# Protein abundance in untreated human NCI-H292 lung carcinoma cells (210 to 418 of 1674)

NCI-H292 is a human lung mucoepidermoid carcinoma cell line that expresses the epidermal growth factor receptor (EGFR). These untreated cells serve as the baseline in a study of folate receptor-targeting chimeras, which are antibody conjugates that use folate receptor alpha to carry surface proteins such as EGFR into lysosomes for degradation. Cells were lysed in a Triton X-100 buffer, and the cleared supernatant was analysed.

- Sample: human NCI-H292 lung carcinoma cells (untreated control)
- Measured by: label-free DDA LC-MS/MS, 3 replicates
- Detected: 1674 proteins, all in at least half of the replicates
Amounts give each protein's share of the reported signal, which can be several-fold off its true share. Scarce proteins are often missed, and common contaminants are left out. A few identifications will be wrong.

gene	protein name	amount (%)
RPS19	Small ribosomal subunit protein eS19	0.11
CCT2	T-complex protein 1 subunit beta	0.1
RPS12	Small ribosomal subunit protein eS12	0.1
TPM4	Tropomyosin alpha-4 chain	0.1
SHMT2	Serine hydroxymethyltransferase, mitochondrial	0.1
EEF1D	Elongation factor 1-delta	0.1
PSME2	Proteasome activator complex subunit 2	0.1
COPB1	Coatomer subunit beta	0.1
DHX15	ATP-dependent RNA helicase DHX15	0.1
RPS13	Small ribosomal subunit protein uS15	0.099
SUB1	Activated RNA polymerase II transcriptional coactivator p15	0.099
IDH1	Isocitrate dehydrogenase [NADP] cytoplasmic	0.098
PHB1	Prohibitin 1	0.098
CANX	Calnexin	0.098
ACTR3	Actin-related protein 3	0.097
PRKCSH	Glucosidase 2 subunit beta	0.096
VPS35	Vacuolar protein sorting-associated protein 35	0.096
UBE2N	Ubiquitin-conjugating enzyme E2 N	0.094
ARCN1	Coatomer subunit delta	0.094
RPS16	Small ribosomal subunit protein uS9	0.094
BASP1	Brain acid soluble protein 1	0.092
RPS26	Small ribosomal subunit protein eS26	0.092
VDAC2	Non-selective voltage-gated ion channel VDAC2	0.091
EIF2S1	Eukaryotic translation initiation factor 2 subunit 1	0.091
TRAP1	Heat shock protein 75 kDa, mitochondrial	0.091
CCT7	T-complex protein 1 subunit eta	0.09
RPL10	Large ribosomal subunit protein uL16	0.09
EIF3A	Eukaryotic translation initiation factor 3 subunit A	0.09
ACTA2/ACTG2/ACTC1/…	Actin, aortic smooth muscle	0.09
PTGES	Prostaglandin E synthase	0.089
ITGB1	Integrin beta-1	0.089
EEF1B2	Elongation factor 1-beta	0.089
IPO7	Importin-7	0.088
COPG1	Coatomer subunit gamma-1	0.087
DDX3X	ATP-dependent RNA helicase DDX3X	0.087
RPL36	Large ribosomal subunit protein eL36	0.086
APRT	Adenine phosphoribosyltransferase	0.086
HADHB	Trifunctional enzyme subunit beta, mitochondrial	0.085
PARK7	Parkinson disease protein 7	0.085
DDB1	DNA damage-binding protein 1	0.085
NONO	Non-POU domain-containing octamer-binding protein	0.085
HNRNPF	Heterogeneous nuclear ribonucleoprotein F	0.084
CTNNB1	Catenin beta-1	0.084
YWHAG	14-3-3 protein gamma	0.084
ACADVL	Very long-chain specific acyl-CoA dehydrogenase, mitochondrial	0.083
ATP2A2	Sarcoplasmic/endoplasmic reticulum calcium ATPase 2	0.083
CTTN	Src substrate cortactin	0.083
DLD	Dihydrolipoyl dehydrogenase, mitochondrial	0.082
PSME1	Proteasome activator complex subunit 1	0.081
HSPE1	10 kDa heat shock protein, mitochondrial	0.081
SPTBN1	Spectrin beta chain, non-erythrocytic 1	0.08
VDAC1	Non-selective voltage-gated ion channel VDAC1	0.08
SERPINB5	Serpin B5	0.079
RPS11	Small ribosomal subunit protein uS17	0.079
RPL3	Large ribosomal subunit protein uL3	0.078
RPL13A	Large ribosomal subunit protein uL13	0.078
GOT1	Aspartate aminotransferase, cytoplasmic	0.078
EZR	Ezrin	0.078
SF3B3	Splicing factor 3B subunit 3	0.078
FEN1	Flap endonuclease 1	0.078
SYNCRIP	Heterogeneous nuclear ribonucleoprotein Q	0.077
NAP1L4	Nucleosome assembly protein 1-like 4	0.076
NACA	Nascent polypeptide-associated complex subunit alpha, muscle-specific form	0.076
PSMA5	Proteasome subunit alpha type-5	0.076
H1-5	Histone H1.5	0.076
PSMA6	Proteasome subunit alpha type-6	0.076
CYCS	Cytochrome c	0.076
ARF3/ARF1	ADP-ribosylation factor 3	0.075
JPT2	Jupiter microtubule associated homolog 2	0.075
SPTAN1	Spectrin alpha chain, non-erythrocytic 1	0.074
STOML2	Stomatin-like protein 2, mitochondrial	0.074
NPEPPS	Puromycin-sensitive aminopeptidase	0.074
OTUB1	Ubiquitin thioesterase OTUB1	0.074
TFRC	Transferrin receptor protein 1	0.074
PSMD2	26S proteasome non-ATPase regulatory subunit 2	0.073
ZYX	Zyxin	0.073
HSPA4L	Heat shock 70 kDa protein 4L	0.073
HSPH1	Heat shock protein 105 kDa	0.073
RAC1	Ras-related C3 botulinum toxin substrate 1	0.072
RAB7A	Ras-related protein Rab-7a	0.072
PDLIM1	PDZ and LIM domain protein 1	0.072
ATP5MG	ATP synthase F(0) complex subunit g, mitochondrial	0.072
HNRNPD	Heterogeneous nuclear ribonucleoprotein D0	0.072
MVP	Major vault protein	0.071
TPM3	Tropomyosin alpha-3 chain	0.069
COPB2	Coatomer subunit beta'	0.069
OGDH	2-oxoglutarate dehydrogenase complex component E1	0.068
ACAA2	3-ketoacyl-CoA thiolase, mitochondrial	0.068
TUBB6	Tubulin beta-6 chain	0.068
PSMB1	Proteasome subunit beta type-1	0.068
RARS1	Arginine--tRNA ligase, cytoplasmic	0.067
CNN2	Calponin-2	0.067
RPN2	Dolichyl-diphosphooligosaccharide--protein glycosyltransferase subunit 2	0.067
HK1	Hexokinase-1	0.067
HNRNPUL1	Heterogeneous nuclear ribonucleoprotein U-like protein 1	0.066
CHMP4B	Charged multivesicular body protein 4b	0.066
UQCRC2	Cytochrome b-c1 complex subunit 2, mitochondrial	0.065
LASP1	LIM and SH3 domain protein 1	0.065
GLUD1	Glutamate dehydrogenase 1, mitochondrial	0.065
NARS1	Asparagine--tRNA ligase, cytoplasmic	0.064
PSMD13	26S proteasome non-ATPase regulatory subunit 13	0.064
TPD52L2	Tumor protein D54	0.064
EHD1	EH domain-containing protein 1	0.064
APEX1	DNA repair nuclease/redox regulator APEX1	0.063
CBR1	Carbonyl reductase [NADPH] 1	0.063
CCT6A	T-complex protein 1 subunit zeta	0.063
RUVBL1	RuvB-like 1	0.063
PDHB	Pyruvate dehydrogenase E1 component subunit beta, mitochondrial	0.063
TMPO	Lamina-associated polypeptide 2, isoform alpha	0.063
ATP5MF	ATP synthase F(0) complex subunit f, mitochondrial	0.063
EGFR	Epidermal growth factor receptor	0.062
PLIN3	Perilipin-3	0.062
CCT5	T-complex protein 1 subunit epsilon	0.061
VARS1	Valine--tRNA ligase	0.061
GART	Trifunctional purine biosynthetic protein adenosine-3	0.061
AK3	GTP:AMP phosphotransferase AK3, mitochondrial	0.061
PTGES3	Prostaglandin E synthase 3	0.061
ARPC4	Actin-related protein 2/3 complex subunit 4	0.061
NME1	Nucleoside diphosphate kinase A	0.061
MAPRE1	Microtubule-associated protein RP/EB family member 1	0.061
USP5	Ubiquitin carboxyl-terminal hydrolase 5	0.06
RPL23A	Large ribosomal subunit protein uL23	0.06
SQOR	Sulfide:quinone oxidoreductase, mitochondrial	0.06
SRSF1	Serine/arginine-rich splicing factor 1	0.06
ECH1	Delta(3,5)-Delta(2,4)-dienoyl-CoA isomerase, mitochondrial	0.06
ALDH1A3	Retinaldehyde dehydrogenase 3	0.059
IPO5	Importin-5	0.059
PDXK	Pyridoxal kinase	0.058
PSMC3	26S proteasome regulatory subunit 6A	0.058
SSB	Lupus La protein	0.058
RPS24	Small ribosomal subunit protein eS24	0.058
PREP	Prolyl endopeptidase	0.058
PCNA	Proliferating cell nuclear antigen	0.058
RPL5	Large ribosomal subunit protein uL18	0.058
IRF6	Interferon regulatory factor 6	0.057
BLVRA	Biliverdin reductase A	0.057
PPA1	Inorganic pyrophosphatase	0.056
ETFB	Electron transfer flavoprotein subunit beta	0.056
SRI	Sorcin	0.056
RPS21	Small ribosomal subunit protein eS21	0.055
EIF3B	Eukaryotic translation initiation factor 3 subunit B	0.055
RPL18A	Large ribosomal subunit protein eL20	0.055
FUS	RNA-binding protein FUS	0.055
SEPTIN7	Septin-7	0.055
TPR	Nucleoprotein TPR	0.055
SLC25A5	ADP/ATP translocase 2	0.054
KYNU	Kynureninase	0.054
DDX39B	Spliceosome RNA helicase DDX39B	0.054
HADH	Hydroxyacyl-coenzyme A dehydrogenase, mitochondrial	0.054
RPS17	Small ribosomal subunit protein eS17	0.054
EPPK1	Epiplakin	0.054
PYGL	Glycogen phosphorylase, liver form	0.054
RPL17	Large ribosomal subunit protein uL22	0.053
RPS15	Small ribosomal subunit protein uS19	0.053
RCN1	Reticulocalbin-1	0.053
PSMC6	26S proteasome regulatory subunit 10B	0.053
ETHE1	Persulfide dioxygenase ETHE1, mitochondrial	0.052
COX5A	Cytochrome c oxidase subunit 5A, mitochondrial	0.052
MT-CO2	Cytochrome c oxidase subunit 2	0.052
NSUN2	RNA cytosine C(5)-methyltransferase NSUN2	0.052
ARHGAP1	Rho GTPase-activating protein 1	0.052
RPL32	Large ribosomal subunit protein eL32	0.052
CAT	Catalase	0.052
COTL1	Coactosin-like protein	0.051
HSD17B10	3-hydroxyacyl-CoA dehydrogenase type-2	0.051
GARS1	Glycine--tRNA ligase	0.051
ETFA	Electron transfer flavoprotein subunit alpha, mitochondrial	0.051
CPNE1	Copine-1	0.051
COX4I1	Cytochrome c oxidase subunit 4 isoform 1, mitochondrial	0.051
RPL35	Large ribosomal subunit protein uL29	0.051
TCP1	T-complex protein 1 subunit alpha	0.051
RBBP7	Histone-binding protein RBBP7	0.051
MARS1	Methionine--tRNA ligase, cytoplasmic	0.05
SNCG	Gamma-synuclein	0.05
BSG	Basigin	0.05
MSN	Moesin	0.049
ACTR2	Actin-related protein 2	0.049
ATP5PO	ATP synthase peripheral stalk subunit OSCP, mitochondrial	0.049
TRIM25	E3 ubiquitin/ISG15 ligase TRIM25	0.049
ADH5	Alcohol dehydrogenase class-3	0.049
SRRM2	Serine/arginine repetitive matrix protein 2	0.049
ACLY	ATP-citrate synthase	0.049
HSD17B4	Peroxisomal multifunctional enzyme type 2	0.048
EIF6	Eukaryotic translation initiation factor 6	0.048
GPRC5A	Retinoic acid-induced protein 3	0.048
LAP3	Cytosol aminopeptidase	0.048
ATP5PD	ATP synthase peripheral stalk subunit d, mitochondrial	0.048
DECR1	2,4-dienoyl-CoA reductase [(3E)-enoyl-CoA-producing], mitochondrial	0.048
KIF5B	Kinesin-1 heavy chain	0.048
RPLP2	Large ribosomal subunit protein P2	0.048
AARS1	Alanine--tRNA ligase, cytoplasmic	0.048
RRM1	Ribonucleoside-diphosphate reductase large subunit	0.048
DDX6	Probable ATP-dependent RNA helicase DDX6	0.048
PSMB2	Proteasome subunit beta type-2	0.048
IMPDH2	Inosine-5'-monophosphate dehydrogenase 2	0.048
BLVRB	Flavin reductase (NADPH)	0.048
RPL26/RPL26L1	Large ribosomal subunit protein uL24	0.047
RAB5C	Ras-related protein Rab-5C	0.047
NME2	Nucleoside diphosphate kinase B	0.047
SERBP1	SERPINE1 mRNA-binding protein 1	0.047
MARCKS	Myristoylated alanine-rich C-kinase substrate	0.046
LTA4H	Leukotriene A-4 hydrolase	0.046
DDX5	Probable ATP-dependent RNA helicase DDX5	0.046
HSD17B12	Very-long-chain 3-oxoacyl-CoA reductase	0.046
HUWE1	E3 ubiquitin-protein ligase HUWE1	0.046
PSMA4	Proteasome subunit alpha type-4	0.046
WDR1	WD repeat-containing protein 1	0.046
GSDME	Gasdermin-E	0.046
SOD1	Superoxide dismutase [Cu-Zn]	0.045